**ILF2 – Interleukin enhancer-binding factor 2 in Homo sapiens [Q12905] (entries 1 to 252 of 1260)**

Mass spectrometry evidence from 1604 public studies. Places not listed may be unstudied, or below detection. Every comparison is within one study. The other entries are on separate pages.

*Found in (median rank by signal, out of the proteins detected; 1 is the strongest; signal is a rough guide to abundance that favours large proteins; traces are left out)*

- cortical plate; rank 23 of 2600 (1 study)
- D283 Med cells; rank 48 of 9600 (1 study)
- KYSE-270 cells; rank 54 of 8300 (1 study)
- ventricular zone; rank 34 of 2600 (1 study)
- COR-L24 cells; rank 90 of 8500 (1 study)
- medulloblastoma tumor; rank 99 of 8300 (1 study)
- medulloblastoma; rank 100 of 7700 (2 studies, 92 to 120)
- mammary xenograft tumor (Homo sapiens with Mus musculus); rank 110 of 8100 (1 study)
- astrocytes (Homo sapiens with Human immunodeficiency virus 1 with Severe acute respiratory syndrome coronavirus 2); rank 97 of 5600 (1 study)
- EA.hy926 cells; rank 120 of 7900 (2 studies, 88 to 160)
- N/TERT-1 keratinocytes; rank 120 of 6900 (1 study)
- stem cell-derived cerebral organoids; rank 110 of 5600 (1 study)
- kidney organoids; rank 90 of 3800 (2 studies, 85 to 95)
- 1411H cells; rank 67 of 2100 (1 study)
- iPS cells; rank 92 of 3400 (5 studies, 70 to 490)
- HMy2.C1R cells; rank 140 of 7700 (1 study)
- astrocytes (Homo sapiens with Severe acute respiratory syndrome coronavirus 2); rank 120 of 5600 (1 study)
- iPSC-derived endothelial cells; rank 140 of 6700 (1 study)
- OMM2.3 cells; rank 96 of 3300 (1 study)
- 1321N1 cells; rank 180 of 11000 (1 study)
- peripheral blood leukemia cells; rank 130 of 5600 (3 studies, 96 to 150)
- DAOY cells; rank 130 of 5900 (2 studies, 33 to 240)
- A2780 cells; rank 140 of 6100 (4 studies, 110 to 700)
- dentate gyrus; rank 120 of 4900 (1 study)
- lentoid bodies; rank 160 of 8700 (1 study)
- WaGa cells (Homo sapiens with Merkel cell polyomavirus); rank 120 of 4200 (1 study)
- VM-Cub-1 cells; rank 89 of 2400 (1 study)
- BT40 cells; rank 120 of 4600 (1 study)
- SW1463 cells; rank 170 of 8600 (1 study)
- peripheral blood AML blasts; rank 140 of 5500 (1 study)
- IGROV1 cells; rank 140 of 5200 (1 study)
- chronic lymphocytic leukemia cells; rank 120 of 3800 (3 studies, 71 to 130)
- HEK293 Flp-In cells; rank 180 of 8400 (1 study)
- AML blasts; rank 150 of 5800 (2 studies)
- LNCaP AI cells; rank 160 of 6700 (1 study)
- SK-N-BE(2) cells; rank 160 of 6600 (2 studies, 120 to 210)
- T-REx-293 cells; rank 170 of 7100 (2 studies, 150 to 190)
- peripheral blood leukocytes; rank 130 of 4100 (1 study)
- CHLA-266 cells; rank 110 of 2700 (1 study)
- RH36 cells; rank 130 of 4300 (1 study)
- BT-474 cells; rank 160 of 5800 (4 studies, 110 to 260)
- SEM cells; rank 190 of 8100 (1 study)
- OVSAHO cells; rank 150 of 5000 (1 study)
- SU.86.86 cells; rank 190 of 7900 (1 study)
- SK-N-BE(2) cells (Homo sapiens with Human alphaherpesvirus 3); rank 160 of 5600 (1 study)
- 293T cells (Homo sapiens with Severe acute respiratory syndrome coronavirus 2); rank 190 of 7600 (1 study)
- Merkel cell carcinoma xenograft tumor (Homo sapiens with Mus musculus); rank 220 of 11000 (1 study)
- cultured cancer cells; rank 200 of 8300 (1 study)
- prostate cancer cells; rank 150 of 4500 (4 studies, 62 to 220)
- embryonic stem cells; rank 180 of 7100 (6 studies, 110 to 640)
- DU145 cells; rank 170 of 6200 (2 studies, 160 to 180)
- PeTa cells; rank 130 of 3700 (1 study)
- LGG275 astrocytoma cells; rank 160 of 5300 (1 study)
- LS180 cells; rank 240 of 11000 (1 study)
- HAP1 cells; rank 190 of 7000 (12 studies, middle half 140 to 270)
- iPSC-derived neural cells; rank 210 of 8300 (1 study)
- teratoma; rank 130 of 3400 (1 study)
- HepAD38 cells; rank 150 of 4400 (1 study)
- neural progenitor cells; rank 160 of 4700 (4 studies, 71 to 210)
- TT cells; rank 210 of 8100 (1 study)
- MNT-1 cells; rank 180 of 5800 (2 studies)
- HSMM-C3 cells; rank 150 of 4100 (1 study)
- MFM223 and MDA-MB-231 cells; rank 200 of 6900 (1 study)
- NBL-S cells; rank 150 of 3900 (1 study)
- CD34+ bone marrow cells; rank 150 of 4100 (1 study)
- lung microvascular endothelial cells; rank 160 of 4600 (1 study)
- iPSC-derived podocytes; rank 140 of 3400 (1 study)
- Huh7 cells (Homo sapiens with SARS coronavirus); rank 190 of 6500 (1 study)
- HBLAK cells; rank 120 of 2400 (1 study)
- PSN1 cells; rank 230 of 8900 (1 study)
- A673 cells; rank 190 of 5900 (2 studies, 160 to 220)
- liver sinusoidal endothelial cells; rank 200 of 6800 (1 study)
- patient-derived glioblastoma cells; rank 160 of 4100 (1 study)
- iPSC-derived dopaminergic neurons; rank 230 of 8800 (1 study)
- iPSC-derived cardiac cells; rank 200 of 6800 (1 study)
- RD cells; rank 220 of 7700 (2 studies, 160 to 280)
- induced pluripotent stem cells; rank 210 of 7000 (20 studies, middle half 120 to 280)
- NLF cells; rank 150 of 3600 (1 study)
- MDA-MB-468 cells; rank 190 of 5600 (5 studies, 160 to 240)
- pluripotent stem cells; rank 190 of 5600 (1 study)
- Panc 10.05 cells; rank 190 of 5500 (1 study)
- UT-7 cells; rank 200 of 5900 (1 study)
- iPSC-derived neurons; rank 210 of 6800 (6 studies, 70 to 280)
- brain organoids (Homo sapiens with Oropouche virus); rank 190 of 5200 (1 study)
- 293T cells; rank 190 of 5400 (2 studies, 180 to 200)
- gastric cancer cell lines; rank 220 of 7500 (1 study)
- IMR-32 cells; rank 150 of 3200 (1 study)
- HD-MB03 cells; rank 170 of 4300 (2 studies, 130 to 220)
- glioma stem cells; rank 220 of 7000 (3 studies, 120 to 360)
- OSU-CLL cells; rank 78 of 840 (1 study)
- JHOC-5 cells; rank 220 of 6900 (2 studies, 130 to 320)
- BE(2)-C cells; rank 200 of 5400 (2 studies, 110 to 290)
- ES-2 cells; rank 190 of 4800 (1 study)
- NCI-H23 cells; rank 200 of 5400 (2 studies, 160 to 240)
- DKFZ-BT40 cells; rank 210 of 5600 (1 study)
- LNCaP cells; rank 190 of 5000 (8 studies, middle half 130 to 250)
- endometrium; rank 180 of 4000 (1 study)
- Patu-T cells; rank 150 of 2800 (1 study)
- CD4+CCR6+ T cells; rank 200 of 5000 (1 study)
- hESC-derived organoids; rank 240 of 7200 (1 study)
- NT2 cells; rank 220 of 6100 (2 studies, 150 to 300)
- pluripotent stem cell-derived neurons; rank 180 of 4100 (1 study)
- TIG-3 cells; rank 240 of 6700 (1 study)
- MelJuSo cells; rank 210 of 5000 (2 studies, 190 to 220)
- SH-SY5Y cells; rank 250 of 7100 (16 studies, middle half 170 to 470)
- fibroblasts; rank 220 of 5700 (6 studies, 190 to 970)
- A1847 cells; rank 200 of 4400 (1 study)
- MKL-1 cells (Homo sapiens with Merkel cell polyomavirus); rank 180 of 3900 (1 study)
- HUVEC; rank 230 of 6000 (7 studies, 150 to 620)
- ERα-CALUX cells; rank 200 of 4700 (1 study)
- SU-DIPGXIII cells; rank 150 of 2600 (1 study)
- ovarian tumor; rank 260 of 7300 (3 studies, 240 to 410)
- NALM-6 cells; rank 270 of 8100 (1 study)
- SK-MEL-147 cells; rank 270 of 8000 (1 study)
- frontal lobe; rank 160 of 3000 (1 study)
- Flp-In T-REx 293 cells; rank 280 of 8300 (1 study)
- H4 cells; rank 220 of 5100 (1 study)
- MV4-11 cells; rank 250 of 6300 (6 studies, 190 to 450)
- induced neurons; rank 240 of 5900 (5 studies, 74 to 430)
- BT12 cells; rank 150 of 2400 (1 study)
- astrocytes; rank 200 of 4000 (3 studies, 150 to 260)
- iPSC-derived astrocytes (Homo sapiens with JC polyomavirus); rank 270 of 7600 (1 study)
- HEK293 cells; rank 230 of 5300 (54 studies, middle half 160 to 310)
- QBI-293 cells; rank 260 of 7000 (1 study)
- 451Lu cells; rank 200 of 4000 (1 study)
- HEK293A cells; rank 210 of 4400 (1 study)
- HFF-1 cells (Homo sapiens with Human betaherpesvirus 5); rank 230 of 5100 (1 study)
- WPMY-1 cells; rank 180 of 3100 (1 study)
- NCI-H1975 cells; rank 240 of 5500 (2 studies, 200 to 280)
- neuroblastoma cells; rank 170 of 2700 (2 studies, 130 to 200)
- JeKo-1 cells; rank 240 of 5500 (1 study)
- OVCAR-8 cells; rank 250 of 6000 (3 studies, 140 to 260)
- organotypic epidermis; rank 270 of 6700 (1 study)
- Calu-3 cells; rank 280 of 7400 (2 studies, 180 to 390)
- iPSC-derived neural stem cells (Homo sapiens with Dengue virus); rank 130 of 1500 (1 study)
- SW620 cells; rank 230 of 5000 (6 studies, 140 to 360)
- colon cancer cells; rank 260 of 6100 (1 study)
- iPSC-derived neuronal cells; rank 290 of 7600 (1 study)
- NIH:OVCAR-3 cells; rank 230 of 4900 (1 study)
- SW480 cells; rank 270 of 6500 (9 studies, middle half 240 to 640)
- MEG-01 cells; rank 280 of 7300 (2 studies, 240 to 330)
- Flp-In 293 cells; rank 290 of 7700 (1 study)
- A375 cells; rank 250 of 5600 (16 studies, middle half 190 to 290)
- DKFZ-BT66 cells; rank 250 of 5700 (1 study)
- cerebral organoids; rank 250 of 5700 (8 studies, middle half 160 to 370)
- LUHMES cells; rank 230 of 4700 (2 studies, 170 to 290)
- HEL92.1.7 cells; rank 260 of 5800 (1 study)
- mobilized peripheral blood CD34+ cells; rank 310 of 8300 (1 study)
- brain microvascular endothelial cells; rank 240 of 4900 (5 studies, 200 to 440)
- mammary epithelial and breast cancer cell lines; rank 220 of 4300 (1 study)
- EOL-1 cells; rank 260 of 5900 (1 study)
- differentiated neurons; rank 190 of 3200 (1 study)
- hepatocyte-like cells; rank 200 of 3300 (1 study)
- Expi293F cells; rank 200 of 3400 (1 study)
- LS1034 cells; rank 300 of 7900 (1 study)
- KBM-7 cells; rank 300 of 7500 (1 study)
- MDA-MB-231-LM2 cells; rank 260 of 5600 (1 study)
- hCMEC/D3 cells; rank 250 of 5500 (2 studies, 100 to 410)
- HEK293T cells; rank 240 of 5100 (48 studies, middle half 170 to 390)
- LM3 cells; rank 250 of 5300 (1 study)
- MIA PaCa-2 cells; rank 250 of 5100 (13 studies, middle half 210 to 340)
- K562 cells; rank 260 of 5900 (24 studies, middle half 200 to 390)
- OCI-Ly1 cells; rank 310 of 7900 (1 study)
- HT-29 cells; rank 300 of 7500 (5 studies, 210 to 600)
- NB4 cells; rank 240 of 4900 (2 studies, 210 to 280)
- Ramos cells; rank 230 of 4500 (5 studies, 140 to 340)
- valve interstitial cells; rank 300 of 7600 (1 study)
- HMC3 cells; rank 320 of 8100 (2 studies, 300 to 330)
- NCI-H1568 cells; rank 300 of 7200 (1 study)
- HPB-ALL cells; rank 200 of 3200 (1 study)
- U2OS cells; rank 250 of 4800 (20 studies, middle half 210 to 430)
- lymphoma cell lines; rank 340 of 9100 (1 study)
- iPSC-derived cardiomyocyte differentiation culture; rank 240 of 4400 (1 study)
- naive T cells; rank 260 of 5400 (1 study)
- 2102Ep cells; rank 200 of 3200 (1 study)
- neural stem cells; rank 330 of 8400 (2 studies, 320 to 330)
- hepatic stellate cells; rank 290 of 6400 (1 study)
- acute myeloid leukemia cells; rank 240 of 4300 (1 study)
- iPSC-derived neural stem cells; rank 140 of 1500 (1 study)
- OECM-1 cells; rank 290 of 6700 (1 study)
- iPSC-derived cortical neurons; rank 270 of 5500 (2 studies, 96 to 440)
- KG-1a cells; rank 280 of 6000 (1 study)
- HL-60 cells; rank 250 of 4600 (6 studies, 150 to 550)
- U251 cells; rank 270 of 5400 (3 studies, 240 to 330)
- RD cells (Homo sapiens with Enterovirus A71); rank 190 of 2600 (1 study)
- iPSC-derived skeletal muscle cells; rank 120 of 1200 (1 study)
- hepatic progenitor cells; rank 210 of 3400 (1 study)
- HFE cells; rank 150 of 1700 (1 study)
- OCI-AML5 cells; rank 280 of 5900 (1 study)
- BxPC-3 cells; rank 210 of 3300 (3 studies, 210 to 380)
- embryo; rank 130 of 1200 (1 study)
- SeAx cells; rank 220 of 3500 (1 study)
- leukemic stem/progenitor cells; rank 330 of 7800 (1 study)
- H460 cells; rank 260 of 4800 (2 studies, 80 to 440)
- pericytes; rank 300 of 6500 (1 study)
- memory T cells; rank 280 of 5500 (1 study)
- 22Rv1 cells; rank 270 of 5100 (9 studies, middle half 200 to 310)
- Ewing sarcoma xenograft tumors (Homo sapiens with Mus musculus); rank 280 of 5600 (1 study)
- CD34+ hematopoietic stem/progenitor cells; rank 310 of 7000 (1 study)
- KURAMOCHI cells; rank 270 of 5100 (1 study)
- A549 cells (Homo sapiens with Human adenovirus C serotype 5); rank 280 of 5600 (1 study)
- Ewing sarcoma cells; rank 320 of 7300 (1 study)
- CD8+ T cell clones; rank 200 of 2800 (1 study)
- A375R cells; rank 280 of 5600 (1 study)
- CHME3 cells; rank 230 of 3800 (1 study)
- LN-229 cells; rank 170 of 2000 (2 studies, 120 to 220)
- BLM cells; rank 330 of 7700 (1 study)
- ChiPS4 cells; rank 240 of 3900 (1 study)
- A431/CCKBR cells; rank 230 of 3500 (1 study)
- MOLT-4 cells; rank 280 of 5600 (2 studies, 210 to 360)
- T-ALL cells; rank 260 of 4800 (2 studies, 130 to 400)
- HepG2 cells; rank 290 of 5700 (22 studies, middle half 200 to 340)
- H1792 cells; rank 210 of 2900 (1 study)
- H1299 cells; rank 330 of 7300 (3 studies, 320 to 2400)
- SW1710 cells; rank 190 of 2500 (1 study)
- rectal cancer; rank 240 of 4000 (1 study)
- SET-2 cells; rank 300 of 5900 (1 study)
- MKN cells; rank 180 of 2200 (1 study)
- KM12 cells; rank 290 of 5500 (2 studies, 130 to 450)
- CaOV3 cells; rank 280 of 5000 (1 study)
- NUGC cells; rank 190 of 2200 (1 study)
- proximal tubular epithelial cells; rank 310 of 6400 (1 study)
- NCH82 cells; rank 200 of 2600 (1 study)
- SUP-T1 cells; rank 200 of 2700 (2 studies, 180 to 230)
- iPSC-derived neural stem cells (Homo sapiens with Zika virus); rank 150 of 1500 (1 study)
- WM239A cells; rank 340 of 7200 (1 study)
- SK-MEL-28 cells; rank 330 of 7000 (2 studies, 250 to 410)
- trophectoderm-like cells; rank 370 of 8600 (1 study)
- VCaP cells; rank 320 of 6300 (2 studies, 260 to 370)
- brain endothelial cells; rank 370 of 8500 (1 study)
- trophectoderm stem cells; rank 220 of 3000 (1 study)
- P12-ICHIKAWA cells; rank 230 of 3300 (1 study)
- PEER cells; rank 230 of 3400 (1 study)
- skeletal muscle organoids; rank 120 of 920 (1 study)
- glioblastoma stem cells; rank 220 of 2900 (2 studies, 110 to 320)
- HCT116 cells; rank 290 of 5100 (34 studies, middle half 210 to 360)
- prostate tumor xenograft; rank 160 of 1500 (1 study)
- HCCLM3 cells; rank 310 of 5800 (1 study)
- RKO cells; rank 290 of 5200 (9 studies, middle half 240 to 510)
- neuroepithelial stem cells; rank 230 of 3200 (1 study)
- dermal microvascular endothelial cells; rank 330 of 6700 (2 studies, 280 to 380)
- SKOV3-IP1 cells; rank 320 of 6300 (1 study)
- KARPAS-45 cells; rank 240 of 3400 (1 study)
- T24 cells; rank 270 of 4400 (4 studies, 100 to 380)
- C-28/I2 cells; rank 250 of 3800 (1 study)
- 92-1 cells; rank 220 of 2900 (1 study)
- thymus; rank 230 of 3100 (1 study)
- CuFi-5 cells; rank 250 of 3700 (1 study)
- cholangiocytes; rank 360 of 7500 (1 study)
- RT-112 cells; rank 210 of 2600 (2 studies, 200 to 210)
- low-grade serous ovarian cancer cells; rank 240 of 3400 (1 study)
- Huh7 xenograft tumor (Homo sapiens with Mus musculus); rank 270 of 4400 (1 study)